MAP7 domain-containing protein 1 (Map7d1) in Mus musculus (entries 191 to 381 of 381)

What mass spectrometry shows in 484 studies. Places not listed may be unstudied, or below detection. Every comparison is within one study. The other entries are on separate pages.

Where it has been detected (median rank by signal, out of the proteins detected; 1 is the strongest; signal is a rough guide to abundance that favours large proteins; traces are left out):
* gonadal adipose tissue: #4400 of 6400 (1 study)
* kidney tubules: #4400 of 6600 (1 study)
* mammary xenograft tumor (Homo sapiens with Mus musculus): #5100 of 8100 (1 study)
* pluripotent stem cells: #4900 of 7000 (1 study)
* testis: #5800 of 8900 (2 studies, 5000 to 6600)

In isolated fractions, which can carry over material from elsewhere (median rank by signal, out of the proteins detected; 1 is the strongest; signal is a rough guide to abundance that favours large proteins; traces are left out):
* C2C12 cells, nucleus: #320 of 5800 (1 study)
* heart left ventricle, soluble fraction: #510 of 3800 (1 study)
* iKras PDAC cells, OOPS organic phase: #570 of 2600 (1 study)
* bone marrow-derived dendritic cells, phagosomes: #580 of 2300 (1 study)
* striatum, synaptosomes: #1100 of 7800 (1 study)
* cerebral cortex, cytosol: #1200 of 8200 (1 study)
* spinal cord, insoluble fraction: #850 of 3800 (1 study)
* hippocampus, cytosol: #1300 of 7800 (1 study)
* C2C12 cells, cytoplasm: #1300 of 6900 (1 study)
* cerebral cortex, synaptoneurosomes: #1600 of 8600 (1 study)
* brain, synaptoneurosomes: #1100 of 4300 (1 study)
* GT1-7 cells, mitochondria: #1000 of 3400 (1 study)
* primary myoblasts, cytoplasm: #1100 of 3800 (1 study)
* heart, membranes: #1300 of 4900 (1 study)
* bone marrow, cytoplasm: #1700 of 7300 (1 study)
* small intestinal epithelial cells, cytosol: #1400 of 4900 (1 study)
* cerebral cortex, synaptosomes: #2200 of 8100 (1 study)
* gonadal white adipocytes, culture medium: #2000 of 6900 (1 study)

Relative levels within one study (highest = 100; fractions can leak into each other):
* glomerular endothelial cells 100, mesangial cells 48, podocytes 30
* brain 100, liver 28, kidney 26
* microglia 100, cultured microglia 74, BV-2 cells 26
* cerebellum 100, hippocampus 61, cerebral cortex 39
* brain 100, liver 30, kidney 26
* sciatic nerve 100, dorsal spinal cord 75, paw skin 67, dorsal root ganglion 37
* fractions of neural stem cells: cytosol 100, nucleus 58, whole 22

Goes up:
* B cells purified from lymph nodes of adult C57BL/6 mice | anti-CD40 + IL-4 (40 h) vs naive | 1.6x (n=3)
* B cells purified from lymph nodes of adult C57BL/6 mice | anti-IgM + anti-CD40 + IL-4 (40 h) vs naive | 1.8x (n=3)
* B cells purified from lymph nodes of adult C57BL/6 mice | anti-IgM + IL-4 (40 h) vs naive | 1.9x (n=3)
* membrane fraction of bone marrow cells from INR leukemic mice co-cultured with bone marrow endothelial cells | Compound 27 Elovl1 inhibitor (7 days) vs vehicle | 1.7x (n=3)
* myelin purified from brains of mice | Fa2h knockout vs wild type, at 13 months of age | 1.3x (n=3)
* interscapular brown adipose tissue of mice | high-fat diet vs normal chow diet | 1.4x (n=4)
* cerebellum of adult mice | insulin glargine vs vehicle, in Atm knockout | 1.6x (n=3)
* decellularized extracellular matrix of colon from mice | DSS colitis day 80 vs healthy | 1.8x (n=5)
* EpCAM+ colonic epithelial cells sorted from distal colon of C57BL/6 mice | wild-type C. rodentium-attached cells (6 dpi) vs uninfected | 2x (n=3)
* EpCAM+ colonic epithelial cells sorted from distal colon of C57BL/6 mice | CRM12 C. rodentium-attached cells (6 dpi) vs uninfected | 1.6x (n=3)
* EpCAM+ colonic epithelial cells sorted from distal colon of C57BL/6 mice | C. rodentium-attached vs non-attached cells, wild-type infection at 6 dpi | 2x (n=3)
* EpCAM+ colonic epithelial cells sorted from distal colon of C57BL/6 mice | C. rodentium-attached vs non-attached cells, CRM12 infection at 6 dpi | 1.8x (n=3)
* mouse embryonic stem cells (E14TG2a) differentiated towards epiblast-like cells | 24 h of epiblast-like cell induction vs untreated | 1.9x (n=4)
* mouse embryonic stem cells (E14TG2a) differentiated towards epiblast-like cells | 48 h of epiblast-like cell induction vs untreated | 2.4x (n=4)
* mouse embryonic stem cells (E14TG2a) differentiated towards epiblast-like cells | 72 h of epiblast-like cell induction vs untreated | 3x (n=4)
* epiblast-like cells differentiated for 48 h from mouse J1 embryonic stem cells vs naive mouse J1 embryonic stem cells cultured in 2i/LIF | epiblast-like cells (48 h differentiation) vs naive embryonic stem cells, both wild type | 1.6x (n=3)
* mouse embryonic stem cell-derived gastruloids | 72 h vs 0 h | quantified only in 72 h (n=3)
* mouse embryonic stem cell-derived gastruloids | 96 h vs 0 h | quantified only in 96 h (n=3)
* mouse embryonic stem cell-derived gastruloids | 120 h vs 0 h | quantified only in 120 h (n=3)
* medium conditioned for 24 h by gonadal white adipose tissue adipocytes from high-fat-diet-fed mice | medium from Atg7 knockout adipocytes vs medium from wild type adipocytes, both on high-fat diet | 1.8x (n=4)
* primary hepatocytes isolated from mouse liver, cultured | Lrrc58 siRNA B vs scramble siRNA | 1.3x (n=5)
* immortalized bone-marrow-derived macrophages from mice | Pam3CSK4 (100 ng/mL, 6 h) vs untreated | 2.4x (n=3)
* immortalized bone-marrow-derived macrophages from mice | Pam3CSK4 priming then transfected Kdo2-lipid A vs untreated | 2.8x (n=3)
* immortalized bone-marrow-derived macrophages from mice | Pam3CSK4 priming then transfected lipid IVa vs untreated | 2.1x (n=3)
* immortalized mouse macrophages with CRISPR MARCKS knockout | LPS (24 h) vs untreated, in MARCKS knockout cells | 1.8x (n=3)
* mouse kidney medullary (KM) cells | ethanol vs untreated, in Bbs4 knockout cells | quantified only in Bbs4 KO EtOH (n=3)
* whole lenses of postnatal day 1 C57BL/6J mice | K6W-Ub transgenic vs wild type, at postnatal day 1 | 1.6x (n=3)
* leukemia stem cell-enriched GFP+Kit+ bone marrow cells from mice transplanted with LSK cells transduced with an oncogene | AML1-ETO-driven vs MLL-AF9-driven leukemia | 2.7x (n=4)
* liver of male C57BL/6 mice | CCl4 vs olive oil control | 1.4x (n=3)
* livers of adult female mice after 24 h fasting | hepatocyte Tsc1 knockout with RagA GTP vs wild type | 2.1x (n=4)
* cytoplasmic fraction of livers from 3-month-old C57BL/6 mice | hepatocyte-specific Atg7 knockout vs control | 2.3x
* cytoplasmic fraction of livers from 3-month-old C57BL/6 mice | hepatocyte Atg7 knockout with p62 S351A vs control | 2.1x
* mouse macrophages in culture | Neisseria OMVs (50 µg/mL, 24 h) vs PBS | 1.8x (n=3)
* mouse MH22a hepatoma cells | tirapazamine-resistant subline (kept in 5 µM tirapazamine) vs parental line | 1.7x (n=3)
* oocytes isolated from mouse ovaries | postnatal day 5 vs day 2 | 5.8x (n=6)
* pancreas of mice | cerulein-induced acute pancreatitis vs sham | 1.8x (n=6)
* primary myoblasts isolated from mouse gastrocnemius muscle and expanded in culture | ERK inhibitor (24 h) vs DMSO | 2.3x (n=3)
* proximal colon of mice | treated vs untreated | 1.6x (n=8)
* RAW264.7-Dox-Cas9 mouse macrophage cells with Cas9 induced by doxycycline | Psmb7 knockout vs ROSA control knockout, untreated | 1.5x (n=3)
* RAW264.7-Dox-Cas9 mouse macrophage cells with Cas9 induced by doxycycline | Psmb7 knockout vs ROSA control knockout, both stimulated with LPS | 1.6x (n=3)
* sorted male germ cells from mouse testis | round spermatids vs late diplotene spermatocytes | 3x (n=3)
* visceral white adipose tissue of adult male C57BL/6 mice | high-fat diet in low responders vs control diet | 2x (n=6)

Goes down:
* splenic B cells from Cd23-cre mice activated for 24 h on CD40L-expressing feeder cells with IL-4 | Eif4a1 knockout vs wild type | 1.6x (n=3)
* splenic CD23+ B cells from mice, purified and stimulated in vitro | TLR9 ligand added vs none, in Rock1 knockout B cells stimulated with anti-IgM and anti-CD40 | 1.3x (n=4)
* single pre-implantation mouse embryos | FOXO inhibitor vs none, both with L-carnitine under mTOR inhibitor for 5 days | 1.7x (n=5)
* cultured dorsal root ganglion explants of adult wild-type mice | oxaliplatin (50 uM, 48 h) vs vehicle | 2x (n=4)
* mouse embryonic fibroblasts and early iPSC colonies during reprogramming with Yamanaka factors | CYLD-deficient vs wild-type, day 4 of reprogramming | 1.8x (n=3)
* mouse embryonic fibroblasts and early iPSC colonies during reprogramming with Yamanaka factors | day 3 vs day 0 of reprogramming, wild-type | 1.8x (n=3)
* ultrapure mitochondria isolated from hearts of 17-week-old mice | Ssbp1 knockout vs control | 2.4x (n=5)
* heart tissue of mice | heterozygous Chchd10 mutant knock-in vs wild type | 1.5x (n=4)
* cultured mouse keratinocytes co-cultured with dermal fibroblasts | Foxn1 overexpression vs GFP control, both in normoxia | 1.7x
* cultured mouse keratinocytes co-cultured with dermal fibroblasts | Foxn1 overexpression vs GFP control, both in hypoxia | 2.1x
* kidney of C57BL/6J mice | 4 weeks vs 1 week of age | 2.8x (n=10)
* whole lenses of postnatal day 1 C57BL/6J mice vs whole lenses of embryonic day 15.5 C57BL/6J mice | postnatal day 1 vs embryonic day 15.5, wild type | 1.4x (n=3)
* cytoplasmic fraction of livers from 3-month-old C57BL/6 mice | p62 T352A knock-in vs p62 wild type, both with hepatocyte Atg7 knockout | 1.9x
* mouse embryonic fibroblast (MEF) cells | osmotic stress (sucrose 450 mosm/L, 24 h) vs control medium, both mock transfected | 2.6x (n=5)
* mouse embryonic fibroblast (MEF) cells | osmotic stress (sucrose 450 mosm/L, 24 h) vs control medium, both Bpgm knockdown | 3x (n=5)
* CD11b-positive microglia isolated from cerebrum of mice | APP NL-G-F knock-in vs wild type, 12 months old | 2.1x (n=3)
* oocytes isolated from mouse ovaries | postnatal day 15 vs day 10 | 11x (n=6)
* primary hepatocytes isolated from liver of adult male C57BL/6NTac mice and 2D-cultured vs liver of adult male C57BL/6NTac mice | 24 h 2D culture of primary hepatocytes vs whole liver | 1.6x (n=8)
* sorted male germ cells from mouse testis | zygotene vs leptotene spermatocytes | 1.7x (n=3)
* sorted male germ cells from mouse testis | early diplotene vs late pachytene spermatocytes | 2.1x (n=3)
* in vitro cultured undifferentiated spermatogonia from mouse testis | retinoic acid (36 h) vs untreated | 1.3x (n=3)

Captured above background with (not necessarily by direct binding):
* anti-FLAG pull-downs from mouse embryonic fibroblasts | HDAC1-FLAG pull-down vs control pull-down | 2.3x (n=4)
* TRAP eluates from hearts of RiboTag mice | HA ribosome pull-down vs control without HA, sham surgery | 2.1x (n=4)
* TRAP eluates from hearts of RiboTag mice | HA ribosome pull-down vs control without HA, after transverse aortic constriction | 2.5x (n=4)
* GST pull-downs from nuclear extracts of livers of adult male C57BL/6N mice | GST-Zfp697 pull-down vs GST alone | quantified only in GST-Zfp697 (n=3)
* streptavidin pull-downs from medial forebrain bundle of adult mice with APEX2 expressed in dopaminergic neurons | APEX2 labeling vs APEX2-negative control | quantified only in MFB APEX2 (n=4)
* streptavidin pull-downs with biotinylated RNA oligonucleotides from lysate of mouse NSC-34 cells | Biotin-pd7SK pull-down vs scrambled Biotin-scr control | 4.6x (n=3)
* immunoprecipitates from mouse olfactory bulb extract | anti-α1 IP vs anti-Gria2/3 control IP | 2.5x (n=4)
* sciatic nerve axoplasm of mice, pulled down with biotinylated RNA | B2 SINE 5' fragment RNA pull-down vs biotin-only pull-down | 3.2x (n=3)
* sciatic nerve axoplasm of mice, pulled down with biotinylated RNA | B2 SINE 3' fragment RNA pull-down vs biotin-only pull-down | 2.6x (n=3)
* streptavidin pull-downs from ventral midbrain of adult mice with APEX2 expressed in dopaminergic neurons | APEX2 labeling vs APEX2-negative control | quantified only in VM APEX2 (n=4)

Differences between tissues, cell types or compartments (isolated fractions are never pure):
* Mus musculus | brain capillary fraction vs whole brain lysate | 1.8x lower (n=4)
* Mus musculus | isolated brain endothelial cells vs full brain tissue | 1.9x lower (n=4)
* Mus musculus | dorsal spinal cord vs dorsal root ganglia | 2x higher (n=6)
* FACS-sorted cells from mouse embryonic stem cell-derived gastruloids | BFP-positive vs reporter-negative cells | 2.8x lower (n=3)
* Mus musculus | kidney vs brain | 3.9x lower (n=2)
* Mus musculus | kidney vs brain | 4x lower (n=2)
* Mus musculus | liver vs brain | 3.5x lower (n=2)
* Mus musculus | liver vs brain | 3.3x lower (n=2)
* Mus musculus nuclear extract | lung vs liver, ZT7 | 3.2x higher (n=3)
* Mus musculus nuclear extract | lung vs liver, ZT10 | 4.4x higher (n=3)
* Mus musculus | mesangial cells vs endothelial cells | 2.1x lower (n=5)
* mouse neural stem cells | nucleus vs whole cell input | 2.5x higher (n=4)
* mouse neural stem cells | nucleus vs cytosol | 1.7x lower (n=4)
* Mus musculus | pDC vs cDC1 | 2.3x higher (n=4)
* Mus musculus | pDC vs cDC2 | 1.6x higher (n=4)
* Mus musculus | podocytes vs endothelial cells | 3x lower (n=5)

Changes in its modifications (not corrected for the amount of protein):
* S115 phosphorylation (A2AJI0): left ventricle tissue of adult mice | enalapril and metoprolol vs saline, in sham-operated mice | 1.9x lower (n=6)
* S118 phosphorylation (A2AJI0): mouse embryonic stem cells (E14TG2a) differentiated towards epiblast-like cells | 72 h of epiblast-like cell induction vs untreated | 3.7x higher (n=4)
* S118 phosphorylation (A2AJI0): liver of mice | long-acting glucagon analogue vs vehicle, chow diet | 2.2x higher (n=4)
* S118 phosphorylation (A2AJI0): quiescent primary lung fibroblasts from mice, grown to confluence in culture | 450 mOsm/l medium vs 350 mOsm/l control, both at 37 °C | 1.6x lower (n=2)
* S118 phosphorylation (A2AJI0): quiescent primary lung fibroblasts from mice, grown to confluence in culture | 32 °C vs 37 °C, both in 350 mOsm/l medium | 2x higher (n=2)
* S234 phosphorylation (A2AJI0): muscle bundles of mice | compound 258 (30 min) vs vehicle (30 min) | 2.8x higher (n=5)
* S275 phosphorylation (A2AJI0): ULK1/ULK2 double knockout mouse embryonic fibroblasts | HBSS starvation (1 h) vs fed DMEM, in ULK1-re-expressing cells | 1.6x higher (n=5)
* S282 phosphorylation (A2AJI0): cultured hippocampal neurons from mouse embryos (DIV21) | high KCl (56 mM, 5 min) vs low KCl (5.6 mM, 5 min) | 1.7x lower (n=4)
* S282 phosphorylation (A2AJI0): hippocampus of adult male C57BL/6N mice | pilocarpine-induced status epilepticus vs mock treatment, both 24 h after, diazepam given to both | 1.4x lower (n=4)
* S313 phosphorylation (A2AJI0): quiescent primary lung fibroblasts from mice, grown to confluence in culture | 32 °C vs 37 °C, both in 350 mOsm/l medium | 2.4x lower (n=2)
* S366 and/or S370 phosphorylation (A2AJI0): mouse Ba/F3 pro-B cells expressing JAK2 | JAK2 V617F vs wild-type JAK2, both untreated | quantified only in V617F untreated (n=4)
* S366 and/or S370 phosphorylation (A2AJI0): mouse Ba/F3 pro-B cells expressing JAK2 | ruxolitinib and EPO vs EPO alone, wild-type JAK2 | quantified only in WT RUX+EPO (n=4)
* S368 phosphorylation (A2AJI0): mouse Ba/F3 pro-B cells expressing JAK2 | JAK2 V617F vs wild-type JAK2, both untreated | 1.8x lower (n=4)
* S368 phosphorylation (A2AJI0): mouse embryonic stem cells (E14TG2a) differentiated towards epiblast-like cells | 6 h of epiblast-like cell induction vs untreated | 5.6x lower (n=4)
* S368 phosphorylation (A2AJI0): mouse NIH3T3 cell clones stably expressing human Erk1 | day 3 vs day 1 after plating, Erk1 R84H | 4x lower (n=3)
* S368 phosphorylation (A2AJI0): mouse NIH3T3 cell clones stably expressing human Erk1 | BVD-523 vs no inhibitor, Erk1 R84S, day 3 | 2.2x lower (n=3)
* S370 phosphorylation (A2AJI0): mouse Ba/F3 pro-B cells expressing JAK2 V617F | MEK inhibitor vs DMSO | 4.1x higher (n=4)
* S370 phosphorylation (A2AJI0): mouse embryonic stem cells (E14TG2a) differentiated towards epiblast-like cells | 6 h of epiblast-like cell induction vs untreated | 4.5x lower (n=4)
* S370 phosphorylation (A2AJI0): mouse embryonic stem cells (E14TG2a) differentiated towards epiblast-like cells | 72 h of epiblast-like cell induction vs untreated | 2.8x lower (n=4)
* S401 phosphorylation (A2AJI0): mouse Ba/F3 pro-B cells expressing JAK2 | JAK2 V617F vs wild-type JAK2, both untreated | quantified only in WT untreated (n=4)
* S401 phosphorylation (A2AJI0): mouse Ba/F3 pro-B cells expressing JAK2 | EPO vs untreated, wild-type JAK2 | quantified only in WT untreated (n=4)
* S401 phosphorylation (A2AJI0): Erk1-knockout, Erk2-null mouse embryonic stem cells expressing analogue-sensitive Erk2 Q103A and inducible cRAF-ErT2 | 4OHT induction of cRAF-ErT2 (2 h) vs non-induced, both with DMSO | 1.5x lower (n=3)
* S401 phosphorylation (A2AJI0): Erk1-knockout, Erk2-null mouse embryonic stem cells expressing analogue-sensitive Erk2 Q103A and inducible cRAF-ErT2 | 1-NM-PP1 vs DMSO pretreatment, both with 4OHT induction | 1.4x higher (n=3)
* S401 phosphorylation (A2AJI0): liver of mice | long-acting glucagon analogue vs vehicle, chow diet | 2.2x lower (n=4)
* S454 phosphorylation (A2AJI0): 3T3-L1 adipocytes differentiated in culture from fibroblasts | insulin stimulation vs no insulin, both untreated | quantified only in control insulin (n=4)
* S454 phosphorylation (A2AJI0): mouse Ba/F3 pro-B cells expressing JAK2 | EPO vs untreated, wild-type JAK2 | 2.4x higher (n=4)
* S454 phosphorylation (A2AJI0): mouse Ba/F3 pro-B cells expressing JAK2 | ruxolitinib and EPO vs EPO alone, wild-type JAK2 | 4.2x lower (n=4)
* S454 phosphorylation (A2AJI0): mouse Ba/F3 cells expressing FLT3-ITD with the insertion in the juxtamembrane domain | quizartinib (24 h) vs untreated | 2.6x lower (n=4)
* S454 phosphorylation (A2AJI0): left ventricle tissue of adult mice | enalapril and metoprolol vs saline, in sham-operated mice | 2.1x lower (n=6)
* S454 phosphorylation (A2AJI0): quiescent primary lung fibroblasts from mice, grown to confluence in culture | 32 °C vs 37 °C, both in 350 mOsm/l medium | 1.9x lower (n=2)
* S454 phosphorylation (A2AJI0): mouse NIH3T3 cell clones stably expressing human Erk1 | BVD-523 vs no inhibitor, wild-type Erk1, day 3 | 5.3x lower (n=3)
* S454 phosphorylation (A2AJI0): isolated pancreatic islets of mice | norepinephrine (30 min) vs untreated | 1.6x lower (n=3)
* S460 phosphorylation (A2AJI0): mouse 3T3-L1 adipocytes differentiated in culture | chronic insulin vs untreated, both insulin-stimulated | 2.3x lower (n=4)
* S460 phosphorylation (A2AJI0): mouse 3T3-L1 adipocytes differentiated in culture | dexamethasone vs untreated, both insulin-stimulated | 2.1x lower (n=4)
* S460 phosphorylation (A2AJI0): mouse 3T3-L1 adipocytes differentiated in culture | TNF vs untreated, both insulin-stimulated | 1.8x higher (n=4)
* S460 phosphorylation (A2AJI0): mouse Ba/F3 cells expressing FLT3-ITD with the insertion in the juxtamembrane domain | quizartinib (24 h) vs untreated | 2.1x lower (n=4)
* S460 phosphorylation (A2AJI0): cultured hippocampal neurons from mouse embryos (DIV21) | high KCl (56 mM, 5 min) vs low KCl (5.6 mM, 5 min) | 1.8x lower (n=4)
* S460 phosphorylation (A2AJI0): quiescent primary lung fibroblasts from mice, grown to confluence in culture | 450 mOsm/l medium vs 350 mOsm/l control, both at 37 °C | 1.5x lower (n=2)
* S460 phosphorylation (A2AJI0): mouse NIH3T3 cell clones stably expressing human Erk1 | day 3 vs day 1 after plating, wild-type Erk1 | 2.7x lower (n=3)
* S460 phosphorylation (A2AJI0): mouse NIH3T3 cell clones stably expressing human Erk1 | day 3 vs day 1 after plating, Erk1 R84H | 1.9x lower (n=3)
* S460 phosphorylation (A2AJI0): mouse NIH3T3 cell clones stably expressing human Erk1 | day 3 vs day 1 after plating, Erk1 R84S | 2.2x lower (n=3)
* S460 phosphorylation (A2AJI0): mouse NMuMG mammary epithelial cells stably expressing the indicated construct | Fgfr2 lacking exon 18 overexpression vs GFP | 1.6x higher (n=4)
* S496 phosphorylation (A2AJI0): mouse Ba/F3 pro-B cells expressing JAK2 | JAK2 V617F vs wild-type JAK2, both untreated | 2.2x higher (n=4)
* S503 phosphorylation (A2AJI0): hippocampus of adult male C57BL/6N mice | pilocarpine-induced status epilepticus vs mock treatment, both 4 h after, diazepam given to both | 1.4x lower (n=4)
* S519 phosphorylation (A2AJI0): mouse Ba/F3 pro-B cells expressing JAK2 V617F | Ybx1 shRNA knockdown vs non-targeting shRNA | 2.6x higher (n=4)
* S519 phosphorylation (A2AJI0): quiescent primary lung fibroblasts from mice, grown to confluence in culture | 450 mOsm/l medium vs 350 mOsm/l control, both at 37 °C | 1.9x lower (n=2)
* S519 phosphorylation (A2AJI0): mouse NIH3T3 cell clones stably expressing human Erk1 | day 3 vs day 1 after plating, wild-type Erk1 | 3.2x lower (n=3)
* S519 phosphorylation (A2AJI0): mouse NIH3T3 cell clones stably expressing human Erk1 | day 3 vs day 1 after plating, Erk1 R84H | 1.9x lower (n=3)
* S544 phosphorylation (A2AJI0): mouse 3T3-L1 adipocytes differentiated in culture | dexamethasone vs untreated, both insulin-stimulated | 1.6x lower (n=4)
* S544 phosphorylation (A2AJI0): mouse Ba/F3 pro-B cells expressing JAK2 | JAK2 V617F vs wild-type JAK2, both untreated | 1.7x higher (n=4)
* S544 phosphorylation (A2AJI0): mouse Ba/F3 pro-B cells expressing JAK2 | ruxolitinib and EPO vs EPO alone, wild-type JAK2 | 1.7x higher (n=4)
* S544 phosphorylation (A2AJI0): mouse Ba/F3 cells expressing FLT3-ITD with the insertion in the juxtamembrane domain | quizartinib (24 h) vs untreated | 1.6x lower (n=4)
* S544 phosphorylation (A2AJI0): mouse embryonic stem cells (E14TG2a) differentiated towards epiblast-like cells | 72 h of epiblast-like cell induction vs untreated | 6.2x higher (n=4)
* S548 phosphorylation (A2AJI0): mouse 3T3-L1 adipocytes differentiated in culture | dexamethasone vs untreated, both insulin-stimulated | 1.7x lower (n=4)
* S548 phosphorylation (A2AJI0): mouse Ba/F3 pro-B cells expressing JAK2 | JAK2 V617F vs wild-type JAK2, both untreated | 2x higher (n=4)
* S548 phosphorylation (A2AJI0): mouse Ba/F3 pro-B cells expressing JAK2 | ruxolitinib and EPO vs EPO alone, wild-type JAK2 | 1.9x higher (n=4)
* S548 phosphorylation (A2AJI0): mouse Ba/F3 pro-B cells expressing JAK2 V617F | Ybx1 shRNA knockdown vs non-targeting shRNA | 1.6x higher (n=4)
* S548 phosphorylation (A2AJI0): mouse Ba/F3 cells expressing FLT3-ITD with the insertion in the juxtamembrane domain | quizartinib (24 h) vs untreated | 1.7x lower (n=4)
* S548 phosphorylation (A2AJI0): mouse embryonic stem cells (E14TG2a) differentiated towards epiblast-like cells | 72 h of epiblast-like cell induction vs untreated | 27x higher (n=4)
* S552 phosphorylation (A2AJI0): mouse Ba/F3 pro-B cells expressing JAK2 | ruxolitinib and EPO vs EPO alone, wild-type JAK2 | 2.6x higher (n=4)
* S552 phosphorylation (A2AJI0): mouse Ba/F3 cells expressing FLT3-ITD with the insertion in the juxtamembrane domain | quizartinib (24 h) vs untreated | 2x lower (n=4)
* S552 phosphorylation (A2AJI0): cultured hippocampal neurons from mouse embryos (DIV21) | high KCl (56 mM, 5 min) vs low KCl (5.6 mM, 5 min) | 2.8x higher (n=4)
* S759 phosphorylation (A2AJI0): cortex of 4-6 week-old mice | TrkC D240A;D242A knock-in vs wild type | 1.4x higher (n=4)
* S78 phosphorylation (A2AJI0): mouse Ba/F3 cells expressing FLT3-ITD with the insertion in the juxtamembrane domain | quizartinib (24 h) vs untreated | 2.5x lower (n=4)
* S78 phosphorylation (A2AJI0): quiescent primary lung fibroblasts from mice, grown to confluence in culture | 450 mOsm/l medium vs 350 mOsm/l control, both at 37 °C | 1.5x lower (n=2)
* S95 phosphorylation (A2AJI0): mouse 3T3-L1 adipocytes differentiated in culture | LY2090314 (100 nM, 20 min) vs DMSO | 3.9x lower (n=4)
* S95 phosphorylation (A2AJI0): quiescent primary lung fibroblasts from mice, grown to confluence in culture | 450 mOsm/l medium vs 350 mOsm/l control, both at 37 °C | 2.1x lower (n=2)
* S95 phosphorylation (A2AJI0): mouse NIH3T3 cell clones stably expressing human Erk1 | BVD-523 vs no inhibitor, Erk1 R84S, day 3 | 5.4x lower (n=3)
* T103 phosphorylation (A2AJI0): quiescent primary lung fibroblasts from mice, grown to confluence in culture | 450 mOsm/l medium vs 350 mOsm/l control, both at 37 °C | 1.8x lower (n=2)
* T455 phosphorylation (A2AJI0): Erk1-knockout, Erk2-null mouse embryonic stem cells expressing analogue-sensitive Erk2 Q103A and inducible cRAF-ErT2 | 4OHT induction of cRAF-ErT2 (2 h) vs non-induced, both with DMSO | 1.9x higher (n=3)
* T455 phosphorylation (A2AJI0): Erk1-knockout, Erk2-null mouse embryonic stem cells expressing analogue-sensitive Erk2 Q103A and inducible cRAF-ErT2 | 1-NM-PP1 vs DMSO pretreatment, both with 4OHT induction | 1.7x lower (n=3)
* T455 phosphorylation (A2AJI0): isolated pancreatic islets of mice | norepinephrine (30 min) vs untreated | 1.7x lower (n=3)